**Protein content of cultured human foreskin fibroblasts (rows 1–208 of 8952)**

Human foreskin fibroblasts are a standard somatic cell type from a male donor, and in this study also the source from which induced pluripotent cells were made. They were grown in serum-containing medium and lysed whole for quantitative proteomics.

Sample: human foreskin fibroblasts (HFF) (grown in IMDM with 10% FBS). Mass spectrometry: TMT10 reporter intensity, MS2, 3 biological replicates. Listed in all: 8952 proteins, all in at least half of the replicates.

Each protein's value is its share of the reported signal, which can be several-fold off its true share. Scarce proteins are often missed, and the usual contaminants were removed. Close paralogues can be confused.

  AHNAK	1.3%
  PLEC	0.97%
  VIM	0.88%
  FLNC	0.66%
  MYH9	0.64%
  ACTB	0.54%
  FLNA	0.46%
  GAPDH	0.41%
  FN1	0.38%
  TLN1	0.36%
  DYNC1H1	0.33%
  COL6A3	0.33%
  RRBP1	0.28%
  LMNA	0.28%
  ANXA2/ANXA2P2	0.28%
  MYOF	0.27%
  EEF2	0.24%
  COL1A1	0.24%
  VCL	0.24%
  ACTN4	0.21%
  EEF1A1/EEF1A1P5	0.2%
  ANXA5	0.2%
  TUBA1A/TUBA3D/TUBA3C	0.2%
  FLNB	0.19%
  TUBB4B	0.19%
  DST	0.18%
  HSP90AB1	0.18%
  PKM	0.18%
  HSPA8	0.18%
  MAP1B	0.18%
  MACF1	0.18%
  SPTAN1	0.18%
  MAP4	0.18%
  SPTBN1	0.17%
  ANXA1	0.17%
  HSPA5	0.17%
  IQGAP1	0.17%
  MSN	0.17%
  CLTC	0.16%
  PRKDC	0.16%
  LDHA	0.16%
  P4HB	0.16%
  ANXA6	0.16%
  COL1A2	0.16%
  HSP90B1	0.15%
  LGALS1	0.15%
  AHNAK2	0.15%
  HDLBP	0.15%
  ENO1	0.14%
  TNC	0.14%
  LMO7	0.13%
  THBS1	0.13%
  VCP	0.13%
  CAP1	0.13%
  LRP1	0.13%
  GCN1	0.13%
  ANPEP	0.13%
  FASN	0.13%
  MAP1A	0.12%
  CKAP4	0.12%
  EEA1	0.12%
  CALD1	0.12%
  MVP	0.12%
  KIF5B	0.12%
  PDIA3	0.11%
  HNRNPA2B1	0.11%
  CALR	0.11%
  RANBP2	0.11%
  ALDH1A1	0.11%
  COPA	0.11%
  PPIB	0.1%
  PPIA	0.1%
  ALDOA	0.1%
  PGK1	0.1%
  EPRS1	0.1%
  MYH10	0.1%
  ACTA2	0.1%
  EIF4A1	0.1%
  HSPA9	0.1%
  HSP90AA1	0.098%
  LIMA1	0.097%
  ACLY	0.096%
  HSPG2	0.096%
  ATP5F1A	0.096%
  CFL1	0.095%
  KTN1	0.094%
  WDR1	0.094%
  ATP2B4	0.094%
  CCT8	0.094%
  NES	0.094%
  EIF4G1	0.093%
  ITGB1	0.093%
  HNRNPM	0.093%
  PDIA4	0.093%
  COL6A1	0.092%
  ACTN1	0.092%
  TPR	0.092%
  NCL	0.091%
  KRT7	0.09%
  UBR4	0.09%
  EIF3A	0.09%
  CKAP5	0.09%
  UBA1	0.09%
  TPM1	0.089%
  H2BC5/H2BC9/H2BC18	0.087%
  CAVIN1	0.086%
  HNRNPU	0.086%
  DSP	0.086%
  YWHAE	0.086%
  SND1	0.085%
  SEPTIN9	0.085%
  UTRN	0.083%
  NUMA1	0.083%
  HSPD1	0.083%
  GOLGB1	0.083%
  MYO1B	0.082%
  SERPINH1	0.082%
  CALU	0.081%
  CD44	0.081%
  UACA	0.081%
  CCT5	0.081%
  MYLK	0.08%
  TAGLN	0.08%
  RAB1A	0.08%
  PDCD6IP	0.08%
  LRPPRC	0.08%
  IGF2R	0.08%
  S100A6	0.08%
  HSPA4	0.08%
  SNRNP200	0.079%
  STIP1	0.077%
  NPM1	0.077%
  FKBP10	0.077%
  MKI67	0.076%
  SEC31A	0.076%
  RPN1	0.076%
  MYO1C	0.076%
  COPB2	0.076%
  CSPG4	0.076%
  HUWE1	0.075%
  TKT	0.075%
  NME2/NME2P1	0.075%
  PFN1	0.075%
  ILF3	0.073%
  RPL3	0.073%
  DPYSL2	0.073%
  GDI2	0.072%
  TPI1	0.072%
  FBN1	0.072%
  ASPH	0.072%
  AKAP12	0.072%
  COPG1	0.072%
  ARPC1A	0.071%
  ATL3	0.071%
  DCTN1	0.07%
  AARS1	0.07%
  CAST	0.07%
  TPM3	0.07%
  NQO1	0.07%
  COPB1	0.069%
  ATP2A2	0.069%
  GOLGA4	0.069%
  LDHB	0.069%
  PRPF8	0.069%
  CORO1C	0.069%
  COL12A1	0.069%
  PABPC1	0.069%
  TFRC	0.068%
  AP1B1	0.067%
  PRDX1	0.067%
  NIBAN2	0.067%
  RPS27A	0.067%
  FSCN1	0.066%
  H4C1	0.066%
  DHX9	0.066%
  CANX	0.065%
  CSDE1	0.065%
  SFPQ	0.065%
  CLIP1	0.065%
  HK1	0.065%
  RPLP2	0.065%
  GARS1	0.065%
  PSMD2	0.065%
  G3BP1	0.064%
  PLS3	0.064%
  ATP1A1	0.064%
  RNH1	0.064%
  FERMT2	0.064%
  TUBB6	0.063%
  ATP5F1B	0.063%
  STAT1	0.063%
  YWHAZ	0.063%
  EEF1D	0.063%
  LAMC1	0.062%
  G6PD	0.062%
  CCT2	0.062%
  HYOU1	0.061%
  XRCC5	0.061%
  P4HA2	0.061%
  NONO	0.061%
  TLN2	0.061%
  SMC1A	0.061%
  PGAM1	0.061%
  LRRC59	0.06%
  GFPT1	0.06%
  LMNB2	0.06%
  LARS1	0.06%
  EZR	0.06%

The most abundant proteins are typical of fibroblasts: AHNAK, plectin, vimentin, fibronectin, tenascin, galectin-1 and collagens I and VI, together with annexins and focal adhesion proteins such as talin-1 and vinculin.